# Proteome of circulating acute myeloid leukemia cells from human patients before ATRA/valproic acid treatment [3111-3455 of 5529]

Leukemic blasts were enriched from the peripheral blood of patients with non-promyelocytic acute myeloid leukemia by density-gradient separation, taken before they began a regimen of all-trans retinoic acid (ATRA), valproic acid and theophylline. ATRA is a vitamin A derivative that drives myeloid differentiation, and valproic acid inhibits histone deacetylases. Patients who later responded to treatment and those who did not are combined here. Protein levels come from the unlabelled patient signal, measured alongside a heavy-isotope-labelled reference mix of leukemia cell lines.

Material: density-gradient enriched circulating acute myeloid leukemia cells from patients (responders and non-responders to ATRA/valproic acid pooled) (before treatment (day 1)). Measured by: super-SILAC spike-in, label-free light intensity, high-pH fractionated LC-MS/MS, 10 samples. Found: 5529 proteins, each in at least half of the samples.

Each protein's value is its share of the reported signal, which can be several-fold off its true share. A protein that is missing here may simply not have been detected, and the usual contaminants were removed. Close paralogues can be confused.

Rank	Gene	Amount (ppm)	Detected in
3111	SNAPIN	13	10/10
3112	OXA1L	13	10/10
3113	KLC1	13	10/10
3114	VSIR	13	9/10
3115	NIF3L1	12	10/10
3116	MRPS26	12	10/10
3117	NFYC	12	10/10
3118	THOC7	12	9/10
3119	CBL	12	10/10
3120	TOB2	12	7/10
3121	ZFP91	12	10/10
3122	UTP15	12	10/10
3123	NAAA	12	10/10
3124	AP1S1	12	10/10
3125	BORCS6	12	10/10
3126	PTPN7	12	10/10
3127	PXK	12	10/10
3128	KIAA2013	12	10/10
3129	ARPC1A	12	10/10
3130	LYST	12	8/10
3131	EIF1B	12	10/10
3132	HEXIM1	12	10/10
3133	TEX264	12	10/10
3134	MLYCD	12	9/10
3135	EIPR1	12	10/10
3136	SULT1A1/SULT1A2	12	10/10
3137	CARD9	12	10/10
3138	DNAH17	12	10/10
3139	EMC7	12	10/10
3140	KDSR	12	10/10
3141	RDX	12	10/10
3142	ARHGEF7	12	10/10
3143	ERCC5	12	10/10
3144	DDB2	12	10/10
3145	CYP20A1	12	10/10
3146	SETD3	12	10/10
3147	PPIP5K2	12	10/10
3148	TYROBP	12	9/10
3149	POLR1E	12	10/10
3150	LACTB2	12	10/10
3151	IKBIP	12	10/10
3152	DOCK7	12	8/10
3153	CEBPB	12	10/10
3154	EMC3	12	9/10
3155	RABL6	12	10/10
3156	PCF11	12	10/10
3157	EHD4	12	10/10
3158	MED4	12	10/10
3159	CAMK2D	12	10/10
3160	TGM2	12	10/10
3161	ASF1A	12	10/10
3162	ACP2	12	8/10
3163	CDK9	12	10/10
3164	USP47	12	10/10
3165	VPS45	12	10/10
3166	STX12	12	10/10
3167	PBDC1	12	10/10
3168	RPS27L	12	10/10
3169	DOCK10	12	10/10
3170	DOK2	12	9/10
3171	HIRIP3	12	10/10
3172	FAM98A	12	10/10
3173	GDAP2	12	9/10
3174	GPR89A/GPR89B	12	10/10
3175	PARN	12	10/10
3176	TOMM7	12	10/10
3177	NUDT3	12	10/10
3178	EHBP1L1	12	10/10
3179	H2AX	12	8/10
3180	PLCG1	12	7/10
3181	SNTB1	12	10/10
3182	TAOK2	12	5/10
3183	SEC24A	12	10/10
3184	RNF126	12	10/10
3185	PSME3IP1	12	10/10
3186	DDX10	12	10/10
3187	LDAH	12	10/10
3188	PPAT	12	10/10
3189	MED24	12	10/10
3190	SCRIB	12	10/10
3191	PHC2	12	10/10
3192	MED14	12	10/10
3193	MMGT1	12	10/10
3194	LARP4B	12	10/10
3195	GNG10/DNAJC25	12	10/10
3196	ERCC3	12	10/10
3197	RETREG3	12	10/10
3198	HGH1	12	10/10
3199	EIF2B5	12	10/10
3200	BIRC6	12	10/10
3201	KAT7	12	10/10
3202	GASK1B	12	6/10
3203	SP1	12	10/10
3204	CENPE	12	10/10
3205	MRPL22	12	10/10
3206	PNKD	12	10/10
3207	GFPT1	12	10/10
3208	AGPAT1	12	10/10
3209	SPI1	12	10/10
3210	GEMIN4	12	10/10
3211	GOLT1B	11	10/10
3212	EIF2B1	11	10/10
3213	ARSA	11	10/10
3214	ECSIT	11	10/10
3215	EXOSC1	11	10/10
3216	NEDD4	11	8/10
3217	ALG2	11	10/10
3218	RGS19	11	10/10
3219	ARG1	11	8/10
3220	CANT1	11	10/10
3221	MRPL16	11	10/10
3222	RPAP3	11	10/10
3223	PPP1R9B	11	9/10
3224	UBR7	11	10/10
3225	SP110	11	10/10
3226	RBM19	11	10/10
3227	STAB1	11	8/10
3228	DCAF7	11	10/10
3229	REXO2	11	10/10
3230	MAX	11	8/10
3231	MFAP4	11	8/10
3232	ERCC2	11	10/10
3233	MBD1	11	10/10
3234	PHACTR2	11	10/10
3235	SNX12	11	10/10
3236	ZFPL1	11	10/10
3237	MNAT1	11	10/10
3238	MRPS18A	11	10/10
3239	MRPS6	11	10/10
3240	PSD4	11	10/10
3241	TIMM17B	11	10/10
3242	SYF2	11	10/10
3243	SBNO1	11	10/10
3244	C6orf120	11	10/10
3245	MCFD2	11	10/10
3246	ASPSCR1	11	10/10
3247	UNC93B1	11	10/10
3248	NUMB	11	10/10
3249	ABCD1	11	10/10
3250	ARHGEF17	11	8/10
3251	NFYB	11	10/10
3252	HABP2	11	10/10
3253	NUF2	11	9/10
3254	LRMDA	11	10/10
3255	PRPS2	11	10/10
3256	CAVIN2	11	6/10
3257	TMEM97	11	8/10
3258	RGS10	11	10/10
3259	HDHD3	11	9/10
3260	CD81	11	10/10
3261	STX5	11	10/10
3262	ATP6V0D2	11	9/10
3263	MRM1	11	10/10
3264	AP3S1	11	10/10
3265	INF2	11	10/10
3266	PIH1D1	11	10/10
3267	PRAM1	11	9/10
3268	TACO1	11	10/10
3269	LGALS3	11	9/10
3270	MRPL58	11	10/10
3271	VNN2	11	5/10
3272	FUCA1	11	10/10
3273	REPS1	11	10/10
3274	IKBKB	11	10/10
3275	INTS11	11	10/10
3276	IL1RAP	11	10/10
3277	FILIP1L	11	10/10
3278	ZEB2	11	10/10
3279	LMBRD1	11	9/10
3280	NIBAN2	11	10/10
3281	SRBD1	11	10/10
3282	RBM15B	11	10/10
3283	HECTD3	11	10/10
3284	PPOX	11	10/10
3285	APIP	10	10/10
3286	VNN1	10	7/10
3287	SMC5	10	10/10
3288	DOCK5	10	10/10
3289	MRPS12	10	10/10
3290	STX18	10	10/10
3291	AASDHPPT	10	10/10
3292	SCLY	10	10/10
3293	TGOLN2	10	10/10
3294	VPS33B	10	10/10
3295	MRPS17	10	10/10
3296	PWP1	10	10/10
3297	AAK1	10	10/10
3298	RPRD1A	10	10/10
3299	NUBP1	10	10/10
3300	RCC1L	10	10/10
3301	VPS39	10	10/10
3302	LXN	10	6/10
3303	BAG1	10	10/10
3304	TAF5	10	10/10
3305	CNOT11	10	10/10
3306	UXS1	10	10/10
3307	MTRES1	10	10/10
3308	PUM2	10	10/10
3309	TAF9	10	10/10
3310	YME1L1	10	10/10
3311	PTGS1	10	10/10
3312	UBAC2	10	10/10
3313	CRTAP	10	10/10
3314	VCAN	10	5/10
3315	KBTBD11	10	10/10
3316	ERGIC2	10	10/10
3317	MEF2D	10	10/10
3318	NCAPH	10	10/10
3319	WAC	10	10/10
3320	RAB3GAP1	10	9/10
3321	PLA2G4A	10	10/10
3322	WDR74	10	10/10
3323	TAF1	10	10/10
3324	CDC27	10	10/10
3325	MRPS16	10	10/10
3326	FCER1G	10	7/10
3327	SERINC1	10	10/10
3328	ACAD10	10	10/10
3329	SPIN1	10	10/10
3330	VEZF1	10	10/10
3331	PELO	10	9/10
3332	PEX3	10	10/10
3333	UBXN7	10	10/10
3334	WDR70	10	10/10
3335	LRWD1	10	10/10
3336	PPP1R14B	10	10/10
3337	VKORC1L1	10	10/10
3338	STAU1	10	10/10
3339	GOLPH3L	10	10/10
3340	ABCF2	10	10/10
3341	EED	10	10/10
3342	FCGR3A	10	6/10
3343	TRMT2A	9.9	10/10
3344	CSTB	9.9	9/10
3345	OAS2	9.9	10/10
3346	MRPL21	9.9	10/10
3347	HMGN5	9.9	9/10
3348	NDRG3	9.9	10/10
3349	PHF3	9.9	10/10
3350	SPG7	9.9	10/10
3351	CLIP2	9.9	7/10
3352	SFSWAP	9.9	10/10
3353	SEC24D	9.9	10/10
3354	MFSD1	9.8	9/10
3355	PPP4R3B	9.8	10/10
3356	CUL5	9.8	10/10
3357	EML4	9.8	10/10
3358	ERBIN	9.8	10/10
3359	ARHGAP30	9.8	10/10
3360	GTF2E2	9.8	10/10
3361	CUTC	9.8	10/10
3362	ERGIC3	9.8	10/10
3363	RRP7A	9.8	10/10
3364	NADK	9.7	9/10
3365	PSAT1	9.7	10/10
3366	ARFGEF2	9.7	9/10
3367	PPP3R1	9.7	10/10
3368	MIOS	9.7	10/10
3369	DNAJC17	9.7	10/10
3370	EDC3	9.7	10/10
3371	FOXP1	9.7	10/10
3372	GHDC	9.7	10/10
3373	CLP1	9.6	10/10
3374	PPIL2	9.6	10/10
3375	BCKDK	9.6	10/10
3376	WDHD1	9.6	10/10
3377	GPAT3	9.6	9/10
3378	ALG6	9.6	9/10
3379	PARS2	9.6	9/10
3380	HEATR5B	9.6	10/10
3381	ATP6AP2	9.6	9/10
3382	COX15	9.6	10/10
3383	HSPA14	9.5	10/10
3384	SSU72	9.5	10/10
3385	SPEN	9.5	10/10
3386	MRPS28	9.5	10/10
3387	CD33	9.5	10/10
3388	XRCC4	9.5	10/10
3389	TAMM41	9.5	10/10
3390	FAHD2B/FAHD2A	9.5	10/10
3391	MED10	9.5	6/10
3392	PRKAG1	9.5	10/10
3393	CDA	9.5	7/10
3394	DENND10/DENND10P1	9.5	10/10
3395	TRIP4	9.4	10/10
3396	RRP8	9.4	10/10
3397	ARHGAP15	9.4	10/10
3398	HSPBP1	9.4	10/10
3399	CDK2AP1	9.4	10/10
3400	AMPD3	9.4	10/10
3401	MRPL48	9.4	10/10
3402	ZMYM4	9.4	10/10
3403	FXR2	9.4	10/10
3404	BRK1	9.4	10/10
3405	CDKN2AIPNL	9.3	10/10
3406	CPD	9.3	9/10
3407	ATF7IP	9.3	10/10
3408	MYG1	9.3	10/10
3409	ACACA	9.3	10/10
3410	PRKAR2B	9.3	10/10
3411	HSD17B8	9.3	9/10
3412	GOSR1	9.3	10/10
3413	SCAF8	9.3	10/10
3414	NOSIP	9.3	10/10
3415	RAB37	9.3	8/10
3416	MARCHF5	9.2	10/10
3417	IPO8	9.2	10/10
3418	STX17	9.2	10/10
3419	STX6	9.2	9/10
3420	MED1	9.2	10/10
3421	DCAKD	9.2	10/10
3422	PGP	9.2	10/10
3423	ARFIP1	9.2	10/10
3424	CRYZL1	9.2	10/10
3425	EXOSC4	9.2	9/10
3426	ARMCX3	9.2	10/10
3427	IL17RA	9.2	9/10
3428	ITPRIP	9.2	8/10
3429	DMAC2L	9.1	10/10
3430	SRGAP2/SRGAP2B/SRGAP2C	9.1	10/10
3431	GEMIN2	9.1	10/10
3432	SMAP2	9.1	10/10
3433	AK1	9.1	9/10
3434	DERL2	9.1	9/10
3435	LUC7L	9.1	10/10
3436	ADARB1	9.1	10/10
3437	PNO1	9.1	9/10
3438	SRPK2	9.1	10/10
3439	TOX4	9.1	10/10
3440	EIF2B3	9.1	10/10
3441	BPNT2	9	10/10
3442	ALKBH5	9	10/10
3443	HELZ	9	10/10
3444	SMN1	9	10/10
3445	FAM169A	9	7/10
3446	MED17	9	10/10
3447	MIER1	9	10/10
3448	CLEC12A	9	8/10
3449	NT5C	9	10/10
3450	HAX1	9	10/10
3451	TOMM34	9	10/10
3452	GMPPA	9	10/10
3453	BRAT1	9	10/10
3454	SLC27A3	8.9	10/10
3455	INTS9	8.9	10/10